## Ebna1bp2 – EBNA1 binding protein 2, Cricetulus griseus

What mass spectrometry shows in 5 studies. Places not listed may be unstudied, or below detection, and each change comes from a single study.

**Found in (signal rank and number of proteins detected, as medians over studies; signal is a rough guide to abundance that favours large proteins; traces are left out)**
- CHO-K1GS cells; rank 360 of 4700 (1 study)
- CHO-K1 cells; rank 970 of 3700 (4 studies, 370 to 1500)
- V79 cells; rank 1100 of 2200 (1 study)